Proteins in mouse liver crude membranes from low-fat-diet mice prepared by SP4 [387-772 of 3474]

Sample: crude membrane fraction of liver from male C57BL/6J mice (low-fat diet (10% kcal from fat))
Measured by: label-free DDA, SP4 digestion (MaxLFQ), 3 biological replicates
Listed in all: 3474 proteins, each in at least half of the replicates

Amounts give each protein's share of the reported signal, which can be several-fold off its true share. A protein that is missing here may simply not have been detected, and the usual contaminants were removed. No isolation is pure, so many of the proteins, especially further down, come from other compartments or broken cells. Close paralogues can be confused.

gene	share (ppm)
Pecr	460
Mthfd1	450
Ogdh	450
Hibadh	450
Rpl30	450
Esrp2	450
Ppa1	450
Dpp4	440
Hsd17b12	440
Agmat	440
Bsg	440
Slc16a7	440
Hal	440
Ndufa8	430
Cbs	430
Uqcrb	430
Bckdha	430
Ndufb11	420
Prdx3	420
Grhpr	420
Ndufv1	420
Atox1	420
Anxa6	420
Ugt2a3	420
Rpn2	410
Cpt1a	410
Urah	410
Nherf1	410
Gpi	410
Ech1	410
Rpl39	410
Hagh	410
Ywhae	400
Rpl17	400
Aldoa	400
Rab1a	400
Tufm	400
Ces2e	400
Cryz	400
Sult1a1	400
Q91V76	390
Tubb2a	390
Tpp1	390
Ctsd	390
Mettl26	390
Igkc	390
Shmt1	390
Cct6a	390
Rps27	390
Atp5mk	390
Ndufa6	390
Psap	390
Mtarc1	390
Gbe1	390
Nat8f1	390
Rpl35a	390
Scd1	390
Ddost	380
Rrbp1	380
Pdia4	380
Dhrs1	380
Eef1b	380
Btk	380
Slc25a10	380
Psma2	380
Pcca	380
Snd1	380
Spr	380
Vdac2	380
Aspdh	380
Eif4a1	380
Pck1	370
Aldh1b1	370
Ndufb4	370
Hnrnpa3	370
Ndufb3	370
Ssr1	370
Lamp2	370
Pcbp1	370
Asgr1	370
Cyp4a10	370
Lap3	360
Ndufa9	360
Decr2	360
Ndufv3	360
Suox	360
Prps1	360
Acot1	360
Pon3	360
Mup20	360
Rps28	360
Cyp27a1	360
Sds	360
Ndufa2	350
Psmb1	350
Fdx1	350
Serpina1b	350
Ifitm3	350
Glo1	350
Lrrc59	350
Taldo1	350
Cct8	350
Gsto1	350
Macroh2a1	350
Lman1	350
Slc2a2	340
Sucla2	340
Kmo	340
Cct2	340
Ssr4	340
Gatd3	340
Ran	340
Ddah1	340
Rpl9	340
Rps29	340
Lgals9	340
Psma3	340
Echdc2	330
Acad11	330
Psmb2	330
Bcap31	330
Galm	330
Rpl36	330
Atp5mj	330
Ndufs5	320
Cct3	320
Slc25a22	320
Hnrnpk	320
Pa2g4	320
Immt	320
Slc25a23	320
Tecr	320
Ces1	320
Cyp3a11	320
Psma4	310
Ndufa10	310
Fabp5	310
Cltc	310
Isoc2a	310
Hint2	310
Sec14l4	310
Txnl1	310
Serpina3k	310
Ndufa12	310
Ndufa3	310
Bphl	310
Uqcr10	310
Cst3	310
Rdx	300
Sfxn1	300
Hoga1	300
Ctrb1	300
Hibch	300
Fdps	300
Rpl32	300
Ndufs2	300
Aox3	300
Psmc2	300
Myl6	300
Tmed10	300
Acot13	300
Hsp90aa1	290
Vdac3	290
Rps24	290
Myh9	290
Hdlbp	290
Ndufs7	290
Ndufs8	290
Ndufc2	290
Mpc1	290
Ndufb10	280
Vapa	280
Gpt	280
Npm1	280
Canx	280
Pccb	280
Lypla1	280
Hnrnpd	280
Slc12a2	280
Dhdh	280
Ndufs6	280
Pabpc1	280
Pnp	280
Sptan1	270
Ctsb	270
Ndufb2	270
Myl1	270
Ptma	270
Ebp	270
Cct5	270
Ptbp1	270
Gstk1	270
Nit1	270
Cct4	270
Pipox	260
Ugt3a2	260
Gpd2	260
Actn4	260
Hnrnpab	260
Cyp2c50	260
Ces3b	260
Ndufb9	260
Ckm	260
Bckdhb	260
Atp1b1	260
Pdia5	260
Gdi2	260
Rpl37a	260
Pbld2	260
Uba1	260
Tpt1	260
Psmc1	260
Gsta2	250
Lonp1	250
Hyou1	250
Msra	250
Kyat3	250
Atp2a2	250
Cyp2a12	250
Naa16	250
Ak3	250
Alad	250
Lmna	240
Psmd11	240
Rpl36a	240
Bag3	240
Elovl5	240
Coq9	240
Baat	240
Grpel1	240
Cubn	240
Psmb7	240
Tcp1	240
Abat	240
Fgg	240
Manf	240
Hnrnpl	240
Copb1	240
Eif2s1	230
Ndufb7	230
Ttpa	230
Lamp1	230
Ighm	230
Psmd14	230
Phyh	230
Vim	230
Dstn	230
Myh1	230
Prodh	230
Ndufv2	230
Cdc42	230
Ndufb8	230
Lactb2	230
Psmc5	230
Ces2a	230
Eppk1	230
Agxt2	220
Slco1b2	220
Pnpo	220
Cyp2c29	220
Amacr	220
Retsat	220
Nqo2	220
Acox2	220
Ccdc47	220
Hnrnpc	220
Cyp8b1	220
Abcc2	220
Naca	220
Gstm2	220
Sephs2	220
Stip1	220
Pgp	210
Abcb11	210
Gclc	210
Ndufs4	210
Eif3f	210
Creg1	210
Chchd3	210
Gm4952	210
Vapb	210
Psmc6	210
Ndufa7	210
Aldh5a1	210
Dars1	210
Crot	210
Hnrnpu	210
Erp44	210
Psmd4	210
Prkcsh	210
Mug1	210
Gys2	210
Akr1d1	210
Ldhd	210
Capza2	210
Kynu	210
Clip1	200
Ndufa5	200
Serbp1	200
Apoc3	200
Rdh16	200
B2m	200
Coasy	200
Sec61a1	200
Psmc4	200
Arf3	200
Anxa2	200
Psmd2	200
Ndufb5	200
Keg1	200
Slc25a15	200
Iah1	200
Nudt7	200
Cmpk1	200
Fga	200
Reep3	200
Acad8	200
Gbf1	200
Agxt	200
Psmb3	190
Sult2a8	190
Psmd7	190
Tgm2	190
Hp	190
Mb	190
Ttn	190
Hacd2	190
Acta1	190
Hsd17b8	190
Echdc3	190
Crat	190
Rab10	190
Cox7c	190
Eci2	190
Arhgdia	190
Txndc5	190
Gnai2	190
Phka2	190
Nit2	190
Pura	190
Dhfr	190
Slc25a11	190
Cct7	180
Pon1	180
Rab1b	180
Pcyt2	180
Rpl32-ps	180
Tubb5	180
C3	180
Pdxk	180
Polr2b	180
C1qbp	180
Ugt1a6	180
Acaca	180
Hnrnpf	180
Upb1	180
Pcbp2	180
Gchfr	180
Lgals1	180
Rab11b	170
Rhoa	170
Acad9	170
Mccc1	170
Ttc36	170
Btd	170
Paqr9	170
Psmc3	170
Stt3a	170
Eprs1	170
Ak4	170
Psme1	170
Calm1	170
Tma7	170
Ctsz	170
Ftl1	170
Sec61b	170
Actg1	170
Hsd17b11	170
Itgb1	170
Dnpep	170
Acad10	170
Atp2a1	170
Copa	170
Gk	170
Eif2s3x	170
Cstb	170